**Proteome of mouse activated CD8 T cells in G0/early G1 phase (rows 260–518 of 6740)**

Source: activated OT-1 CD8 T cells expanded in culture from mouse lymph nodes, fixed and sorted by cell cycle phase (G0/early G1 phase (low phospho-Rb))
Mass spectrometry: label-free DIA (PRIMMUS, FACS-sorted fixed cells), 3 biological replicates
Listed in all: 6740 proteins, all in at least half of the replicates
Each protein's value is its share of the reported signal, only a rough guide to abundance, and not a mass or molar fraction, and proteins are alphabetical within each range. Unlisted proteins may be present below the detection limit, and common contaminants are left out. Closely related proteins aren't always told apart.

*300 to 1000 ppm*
ATP-binding cassette sub-family E member 1 (Abce1) [P61222]
Aconitate hydratase, mitochondrial (Aco2) [Q99KI0]
Beta-actin-like protein 2 (Actbl2) [Q8BFZ3]
Aldo-keto reductase family 1 member B1 (Akr1b1) [P45376]
THO complex subunit 4 (Alyref) [O08583]
Acidic leucine-rich nuclear phosphoprotein 32 family member A (Anp32a) [O35381]
ADP-ribosylation factor 5 (Arf5) [P84084]
Rho GDP-dissociation inhibitor 1 (Arhgdia) [Q99PT1]
Rho guanine nucleotide exchange factor 1 (Arhgef1) [Q61210]
PRA1 family protein 3 (Arl6ip5) [Q8R5J9]
Actin-related protein 2/3 complex subunit 1B (Arpc1b) [Q9WV32]
Actin-related protein 2/3 complex subunit 5 (Arpc5) [Q9CPW4]
Bifunctional purine biosynthesis protein ATIC (Atic) [Q9CWJ9]
Sodium/potassium-transporting ATPase subunit alpha-1 (Atp1a1) [Q8VDN2]
ATP synthase F(0) complex subunit f, mitochondrial (Atp5mf) [P56135]
ATP synthase peripheral stalk subunit d, mitochondrial (Atp5pd) [Q9DCX2]
Mitotic checkpoint protein BUB3 (Bub3) [Q9WVA3]
eIF5-mimic protein 2 (Bzw1) [Q9CQC6]
Complement component 1 Q subcomponent-binding protein, mitochondrial (C1qbp) [O35658]
Multifunctional protein CAD (Cad) [B2RQC6]
Macrophage-capping protein (Capg) [P24452]
Chromobox protein homolog 3 (Cbx3) [P23198]
Cyclin-dependent kinase 1 (Cdk1) [P11440]
Coactosin-like protein (Cotl1) [Q9CQI6]
Cytochrome c oxidase subunit 4 isoform 1, mitochondrial (Cox4i1) [P19783]
Cytochrome c oxidase subunit 6C (Cox6c) [Q9CPQ1]
CYFIP-related Rac1 interactor B (Cyrib) [Q921M7]
Aspartate--tRNA ligase, cytoplasmic (Dars1) [Q922B2]
Dolichyl-diphosphooligosaccharide--protein glycosyltransferase 48 kDa subunit (Ddost) [O54734]
ATP-dependent RNA helicase DDX3X (Ddx3x) [Q62167]
ATP-dependent RNA helicase A (Dhx9) [O70133]
Dihydrolipoyllysine-residue succinyltransferase component of 2-oxoglutarate dehydrogenase complex, mitochondrial (Dlst) [Q9D2G2]
Dihydropyrimidinase-related protein 2 (Dpysl2) [O08553]
Eukaryotic translation initiation factor 1 (Eif1) [P48024]
Eukaryotic translation initiation factor 2 subunit 1 (Eif2s1) [Q6ZWX6]
Eukaryotic translation initiation factor 2 subunit 2 (Eif2s2) [Q99L45]
Eukaryotic translation initiation factor 3 subunit A (Eif3a) [P23116]
Eukaryotic translation initiation factor 3 subunit E (Eif3e) [P60229]
Eukaryotic translation initiation factor 3 subunit G (Eif3g) [Q9Z1D1]
Eukaryotic translation initiation factor 3 subunit H (Eif3h) [Q91WK2]
Eukaryotic translation initiation factor 3 subunit L (Eif3l) [Q8QZY1]
Eukaryotic translation initiation factor 4B (Eif4b) [Q8BGD9]
Eukaryotic translation initiation factor 6 (Eif6) [O55135]
Extended synaptotagmin-1 (Esyt1) [Q3U7R1]
RNA-binding protein EWS (Ewsr1) [Q61545]
Ubiquitin-like FUBI-ribosomal protein eS30 fusion protein (Fau) [P62862]
Farnesyl pyrophosphate synthase (Fdps) [Q920E5]
Flap endonuclease 1 (Fen1) [P39749]
Fermitin family homolog 3 (Fermt3) [Q8K1B8]
Peptidyl-prolyl cis-trans isomerase FKBP1A (Fkbp1a) [P26883]
Filamin-A (Flna) [Q8BTM8]
Far upstream element-binding protein 1 (Fubp1) [Q91WJ8]
Trifunctional purine biosynthetic protein adenosine-3 (Gart) [Q64737]
Guanylate-binding protein 3 (Gbp3) [Q61107]
Glutaredoxin-3 (Glrx3) [Q9CQM9]
Glutathione S-transferase P 1 (Gstp1) [P19157]
Heterogeneous nuclear ribonucleoprotein L (Hnrnpl) [Q8R081]
Heterochromatin protein 1-binding protein 3 (Hp1bp3) [Q3TEA8]
Heat shock 70 kDa protein 4 (Hspa4) [Q61316]
Immunity-related GTPase family M protein 3 (Igtp) [Q9DCE9]
Pro-interleukin-16 (Il16) [O54824]
Ras GTPase-activating-like protein IQGAP1 (Iqgap1) [Q9JKF1]
Ubiquitin-like protein ISG15 (Isg15) [Q64339]
KH domain-containing, RNA-binding, signal transduction-associated protein 1 (Khdrbs1) [Q60749]
Far upstream element-binding protein 2 (Khsrp) [Q3U0V1]
Leucine-rich repeat-containing protein 59 (Lrrc59) [Q922Q8]
Lymphocyte-specific protein 1 (Lsp1) [P19973]
Protein mago nashi homolog (Magoh/Magohb) [P61327]
DNA replication licensing factor MCM2 (Mcm2) [P97310]
DNA replication licensing factor MCM3 (Mcm3) [P25206]
DNA replication licensing factor MCM6 (Mcm6) [P97311]
DNA replication licensing factor MCM7 (Mcm7) [Q61881]
Cytochrome c oxidase subunit 2 (Mtco2) [P00405]
C-1-tetrahydrofolate synthase, cytoplasmic (Mthfd1) [Q922D8]
Nucleosome assembly protein 1-like 1 (Nap1l1) [P28656]
Nucleosome assembly protein 1-like 4 (Nap1l4) [Q78ZA7]
Asparagine--tRNA ligase, cytoplasmic (Nars1) [Q8BP47]
Nucleoside diphosphate kinase A (Nme1) [P15532]
Nucleolar and coiled-body phosphoprotein 1 (Nolc1) [E9Q5C9]
Nucleolar protein 56 (Nop56) [Q9D6Z1]
Nucleolar protein 58 (Nop58) [Q6DFW4]
Nucleoplasmin-3 (Npm3) [Q9CPP0]
Nuclear migration protein nudC (Nudc) [O35685]
Bifunctional phosphoribosylaminoimidazole carboxylase/phosphoribosylaminoimidazole succinocarboxamide synthetase (Paics) [Q9DCL9]
Parkinson disease protein 7 homolog (Park7) [Q99LX0]
Poly(rC)-binding protein 2 (Pcbp2) [Q61990]
Programmed cell death 6-interacting protein (Pdcd6ip) [Q9WU78]
Protein disulfide-isomerase A6 (Pdia6) [Q922R8]
PDZ and LIM domain protein 1 (Pdlim1) [O70400]
ATP-dependent 6-phosphofructokinase, platelet type (Pfkp) [Q9WUA3]
6-phosphogluconate dehydrogenase, decarboxylating (Pgd) [Q9DCD0]
Phosphoinositide 3-kinase adapter protein 1 (Pik3ap1) [Q9EQ32]
Peptidyl-prolyl cis-trans isomerase B (Ppib) [P24369]
Peptidyl-prolyl cis-trans isomerase D (Ppid) [Q9CR16]
Protein arginine N-methyltransferase 1 (Prmt1) [Q9JIF0]
Pre-mRNA-processing factor 19 (Prpf19) [Q99KP6]
Proteasome subunit alpha type-3 (Psma3) [O70435]
Proteasome subunit alpha type-6 (Psma6) [Q9QUM9]
Proteasome subunit alpha type-7 (Psma7) [Q9Z2U0]
Proteasome subunit beta type-1 (Psmb1) [O09061]
Proteasome subunit beta type-2 (Psmb2) [Q9R1P3]
Proteasome subunit beta type-7 (Psmb7) [P70195]
26S proteasome regulatory subunit 6A (Psmc3) [O88685]
26S proteasome regulatory subunit 6B (Psmc4) [P54775]
26S proteasome non-ATPase regulatory subunit 12 (Psmd12) [Q9D8W5]
26S proteasome non-ATPase regulatory subunit 13 (Psmd13) [Q9WVJ2]
26S proteasome non-ATPase regulatory subunit 14 (Psmd14) [O35593]
Polypyrimidine tract-binding protein 2 (Ptbp2) [Q91Z31]
Tyrosine-protein phosphatase non-receptor type 6 (Ptpn6) [P29351]
Poly(U)-binding-splicing factor PUF60 (Puf60) [Q3UEB3]
Ras-related protein Rab-11B (Rab11b) [P46638]
Ras-related protein Rab-1A (Rab1a) [P62821]
Ras-related protein Rab-5C (Rab5c) [P35278]
Ras-related protein Rab-7a (Rab7a) [P51150]
Ran-specific GTPase-activating protein (Ranbp1) [P34022]
RNA-binding protein 3 (Rbm3) [O89086]
RNA-binding protein 39 (Rbm39) [Q8VH51]
RNA binding motif protein, X-linked-like-1 (Rbmxl1) [Q91VM5]
Transforming protein RhoA (Rhoa) [Q9QUI0]
Large ribosomal subunit protein uL16 (Rpl10) [Q6ZWV3]
Large ribosomal subunit protein eL30 (Rpl30) [P62889]
Large ribosomal subunit protein uL18 (Rpl5) [P47962]
Dolichyl-diphosphooligosaccharide--protein glycosyltransferase subunit 2 (Rpn2) [Q9DBG6]
Small ribosomal subunit protein uS19 (Rps15) [P62843]
Small ribosomal subunit protein eS21 (Rps21) [Q9CQR2]
Small ribosomal subunit protein eS27 (Rps27) [Q6ZWU9]
Small ribosomal subunit protein eS27-like (Rps27l) [Q6ZWY3]
Reticulon-4 (Rtn4) [Q99P72]
RuvB-like 1 (Ruvbl1) [P60122]
RuvB-like 2 (Ruvbl2) [Q9WTM5]
Protein S100-A10 (S100a10) [P08207]
Protein S100-A4 (S100a4) [P07091]
Septin-11 (Septin11) [Q8C1B7]
Septin-9 (Septin9) [Q80UG5]
Protein SET (Set) [Q9EQU5]
Splicing factor 3B subunit 3 (Sf3b3) [Q921M3]
14-3-3 protein sigma (Sfn) [O70456]
Solute carrier family 25 member 3 (Slc25a3) [Q8VEM8]
Structural maintenance of chromosomes protein 4 (Smc4) [Q8CG47]
Staphylococcal nuclease domain-containing protein 1 (Snd1) [Q78PY7]
U2 small nuclear ribonucleoprotein A' (Snrpa1) [P57784]
U2 small nuclear ribonucleoprotein B'' (Snrpb2) [Q9CQI7]
Small nuclear ribonucleoprotein Sm D1 (Snrpd1) [P62315]
Small nuclear ribonucleoprotein Sm D2 (Snrpd2) [P62317]
Small nuclear ribonucleoprotein Sm D3 (Snrpd3) [P62320]
Small nuclear ribonucleoprotein E (Snrpe) [P62305]
Small nuclear ribonucleoprotein F (Snrpf) [P62307]
Small nuclear ribonucleoprotein G (Snrpg) [P62309]
NHP2-like protein 1 (Snu13) [Q9D0T1]
Sorting nexin-1 (Snx1) [Q9WV80]
Spermidine synthase (Srm) [Q64674]
Serine/arginine-rich splicing factor 3 (Srsf3) [P84104]
Lupus La protein homolog (Ssb) [P32067]
Translocon-associated protein subunit alpha (Ssr1) [Q9CY50]
Signal transducer and activator of transcription 1 (Stat1) [P42225]
Stathmin (Stmn1) [P54227]
Small ubiquitin-related modifier 2 (Sumo2) [P61957]
Transaldolase (Taldo1) [Q93092]
Tapasin (Tapbp) [Q9R233]
TAR DNA-binding protein 43 (Tardbp) [Q921F2]
Talin-1 (Tln1) [P26039]
Lamina-associated polypeptide 2, isoforms alpha/zeta (Tmpo) [Q61033]
DNA topoisomerase 2-alpha (Top2a) [Q01320]
Tubulin beta-6 chain (Tubb6) [Q922F4]
U2 snRNP-associated SURP motif-containing protein (U2surp) [Q6NV83]
Ubiquitin-like modifier-activating enzyme 1 (Uba1) [Q02053]
Valine--tRNA ligase (Vars1) [Q9Z1Q9]
Non-selective voltage-gated ion channel VDAC2 (Vdac2) [Q60930]
14-3-3 protein beta/alpha (Ywhab) [Q9CQV8]
14-3-3 protein gamma (Ywhag) [P61982]
14-3-3 protein eta (Ywhah) [P68510]

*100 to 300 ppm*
Long-chain specific acyl-CoA dehydrogenase, mitochondrial (Acadl) [P51174]
ATP-citrate synthase (Acly) [Q91V92]
Apoptosis inhibitor 5 (Api5) [O35841]
Adenine phosphoribosyltransferase (Aprt) [P08030]
Coatomer subunit delta (Arcn1) [Q5XJY5]
Asparagine synthetase [glutamine-hydrolyzing] (Asns) [Q61024]
ATP synthase F(0) complex subunit e, mitochondrial (Atp5me) [Q06185]
ATP synthase peripheral stalk subunit OSCP, mitochondrial (Atp5po) [Q9DB20]
Beta-2-microglobulin (B2m) [P01887]
Transcription factor BTF3 (Btf3) [Q64152]
T-cell surface glycoprotein CD3 epsilon chain (Cd3e) [P22646]
Chromodomain-helicase-DNA-binding protein 4 (Chd4) [Q6PDQ2]
Coatomer subunit alpha (Copa) [Q8CIE6]
Coatomer subunit beta (Copb1) [Q9JIF7]
Coatomer subunit beta' (Copb2) [O55029]
Coatomer subunit zeta-1 (Copz1) [P61924]
Coronin-1C (Coro1c) [Q9WUM4]
Cytochrome c oxidase subunit 5A, mitochondrial (Cox5a) [P12787]
Cytochrome c oxidase subunit 5B, mitochondrial (Cox5b) [P19536]
Exportin-2 (Cse1l) [Q9ERK4]
Probable ATP-dependent RNA helicase DDX17 (Ddx17) [Q501J6]
ATP-dependent RNA helicase DDX39A (Ddx39a) [Q8VDW0]
Protein DEK (Dek) [Q7TNV0]
Eukaryotic translation initiation factor 3 subunit B (Eif3b) [Q8JZQ9]
Eukaryotic translation initiation factor 3 subunit C (Eif3c) [Q8R1B4]
Eukaryotic translation initiation factor 3 subunit D (Eif3d) [O70194]
Eukaryotic initiation factor 4A-III (Eif4a3) [Q91VC3]
Eukaryotic translation initiation factor 4H (Eif4h) [Q9WUK2]
ELAV-like protein 1 (Elavl1) [P70372]
Electron transfer flavoprotein subunit alpha, mitochondrial (Etfa) [Q99LC5]
Peptidyl-prolyl cis-trans isomerase FKBP3 (Fkbp3) [Q62446]
Formin-like protein 1 (Fmnl1) [Q9JL26]
Gem-associated protein 5 (Gemin5) [Q8BX17]
GMP synthase [glutamine-hydrolyzing] (Gmps) [Q3THK7]
GRB2-related adaptor protein 2 (Grap2) [O89100]
Interferon-induced very large GTPase 1 (Gvin1) [Q80SU7]
H-2 class I histocompatibility antigen, K-B alpha chain (H2-K1) [P01901]
Hematopoietic lineage cell-specific protein (Hcls1) [P49710]
Hepatoma-derived growth factor (Hdgf) [P51859]
Heterogeneous nuclear ribonucleoprotein D-like (Hnrnpdl) [Q9Z130]
Heterogeneous nuclear ribonucleoprotein H (Hnrnph1) [O35737]
Heterogeneous nuclear ribonucleoprotein U-like protein 2 (Hnrnpul2) [Q00PI9]
Isoleucine--tRNA ligase, cytoplasmic (Iars1) [Q8BU30]
Lysine--tRNA ligase (Kars1) [Q99MN1]
Vesicular integral-membrane protein VIP36 (Lman2) [Q9DBH5]
S-adenosylmethionine synthase isoform type-2 (Mat2a) [Q3THS6]
DNA replication licensing factor MCM4 (Mcm4) [P49717]
S-methyl-5'-thioadenosine phosphorylase (Mtap) [Q9CQ65]
Unconventional myosin-Ig (Myo1g) [Q5SUA5]
Nuclear autoantigenic sperm protein (Nasp) [Q99MD9]
RNA cytosine C(5)-methyltransferase NSUN2 (Nsun2) [Q1HFZ0]
Oxysterol-binding protein-related protein 8 (Osbpl8) [B9EJ86]
Protein disulfide-isomerase (P4hb) [P09103]
Protein disulfide-isomerase A4 (Pdia4) [P08003]
Serine/threonine-protein phosphatase 2A 65 kDa regulatory subunit A alpha isoform (Ppp2r1a) [Q76MZ3]
Peroxiredoxin-4 (Prdx4) [O08807]
Peroxiredoxin-6 (Prdx6) [O08709]
Phosphoserine aminotransferase (Psat1) [Q99K85]
Proteasome subunit alpha type-5 (Psma5) [Q9Z2U1]
26S proteasome regulatory subunit 4 (Psmc1) [P62192]
26S proteasome regulatory subunit 7 (Psmc2) [P46471]
26S proteasome regulatory subunit 10B (Psmc6) [P62334]
26S proteasome non-ATPase regulatory subunit 2 (Psmd2) [Q8VDM4]
26S proteasome non-ATPase regulatory subunit 8 (Psmd8) [Q9CX56]
Proteasome activator complex subunit 2 (Psme2) [P97372]
Proteasome activator complex subunit 3 (Psme3) [P61290]
Arginine--tRNA ligase, cytoplasmic (Rars1) [Q9D0I9]
Regulator of chromosome condensation (Rcc1) [Q8VE37]
Ribonuclease inhibitor (Rnh1) [Q91VI7]
Small ribosomal subunit protein uS14 (Rps29) [P62274]
Scaffold attachment factor B1 (Safb) [D3YXK2]
Serine--tRNA ligase, cytoplasmic (Sars1) [P26638]
Protein transport protein Sec61 subunit alpha isoform 1 (Sec61a1) [P61620]
Serpin H1 (Serpinh1) [P19324]
Splicing factor 3B subunit 2 (Sf3b2) [Q3UJB0]
Large neutral amino acids transporter small subunit 1 (Slc7a5) [Q9Z127]
Serine/arginine-rich splicing factor 10 (Srsf10) [Q9R0U0]
FACT complex subunit SPT16 (Supt16h) [Q920B9]
Transmembrane emp24 domain-containing protein 10 (Tmed10) [Q9D1D4]
DNA topoisomerase 1 (Top1) [Q04750]
Tripeptidyl-peptidase 2 (Tpp2) [Q64514]
Heat shock protein 75 kDa, mitochondrial (Trap1) [Q9CQN1]
Thioredoxin-like protein 1 (Txnl1) [Q8CDN6]
Splicing factor U2AF 65 kDa subunit (U2af2) [P26369]
Ubiquitin-conjugating enzyme E2 N (Ube2n) [P61089]
Vasodilator-stimulated phosphoprotein (Vasp) [P70460]
Non-selective voltage-gated ion channel VDAC1 (Vdac1) [Q60932]
Actin nucleation-promoting factor WAS (Was) [P70315]